HXK1 Hexokinase-1, Arabidopsis thaliana

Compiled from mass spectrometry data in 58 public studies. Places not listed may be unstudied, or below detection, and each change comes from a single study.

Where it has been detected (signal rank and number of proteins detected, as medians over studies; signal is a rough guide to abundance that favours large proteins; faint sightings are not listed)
- leaf epidermis (Arabidopsis thaliana with Fusarium graminearum)  #440 of 3600 (1 study)
- leaf epidermis  #580 of 3700 (1 study)
- root  #830 of 4800 (7 studies, 500 to 2400)
- mature pollen  #820 of 3700 (1 study)
- cell suspension culture  #1100 of 4800 (1 study)
- rosette  #1100 of 3800 (3 studies, 610 to 1200)
- seedling  #1200 of 3800 (17 studies, middle half 920 to 1500)
- seedling (Arabidopsis thaliana with Actinacidiphila bryophytorum)  #920 of 2400 (1 study)
- seedling (Arabidopsis thaliana with Actinacidiphila cocklensis)  #930 of 2400 (1 study)
- whole plant  #1300 of 4600 (5 studies, 640 to 2900)
- leaf  #1000 of 2600 (11 studies, middle half 860 to 1200)
- shoot  #1400 of 4400 (5 studies, 1100 to 2300)
- seed  #2100 of 7800 (1 study)
- cultured cells  #1500 of 3500 (3 studies, 400 to 1800)

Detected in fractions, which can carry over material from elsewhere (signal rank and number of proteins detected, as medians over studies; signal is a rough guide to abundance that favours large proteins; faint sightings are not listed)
- pollen, mitochondria  #25 of 880 (1 study)
- root, plasma membrane  #64 of 4800 (1 study)
- inflorescence, nuclei-enriched extract  #330 of 3200 (1 study)
- chloroplasts  #660 of 3700 (1 study)
- leaf, membranes  #590 of 2600 (1 study)
- shoot, thylakoids  #760 of 2600 (1 study)
- seed, polysomes  #1200 of 5300 (1 study)

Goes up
- rosette leaves of hydroponically grown Arabidopsis thaliana Col-0 plants; iron deficiency vs control: 1.7× (n=4)
- seeds of Arabidopsis thaliana accession Col-0; imbibed (48 h) vs after-ripened seeds, monosomal fraction: 2.7× (n=3)
- seedlings of Arabidopsis thaliana Col-0; 150 mM NaCl for 2 days vs untreated, in Col-0: 1.6× (n=3)

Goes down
- seeds of Arabidopsis thaliana accession Cvi-0 vs seeds of Arabidopsis thaliana accession Col-0; Cvi-0 vs Col-0, imbibed seeds, monosomal fraction: 3.1× (n=3)
- seeds of Arabidopsis thaliana accession Cvi-0 vs seeds of Arabidopsis thaliana accession Col-0; Cvi-0 vs Col-0, imbibed seeds, polysomal fraction: 2.9× (n=3)

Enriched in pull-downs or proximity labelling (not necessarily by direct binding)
- anti-FLAG pull-downs from flowers of Arabidopsis thaliana; NRPD1-3xFLAG pull-down vs nrpd1-3 mutant without tag: 5.1× (n=3)
- mitochondria from flower buds of Arabidopsis thaliana expressing the IMTACT construct; IMTACT affinity-purified vs crude mitochondrial fraction, flower buds: 1.7× (n=4)
- anti-GFP pull-downs from three-week-old Arabidopsis thaliana plants; SWP73B-YFP pull-down vs YFP-only control: 3.5× (n=6)
- anti-GFP pull-downs from three-week-old Arabidopsis thaliana plants; SWI3D-YFP pull-down vs YFP-only control: 2.6× (n=3)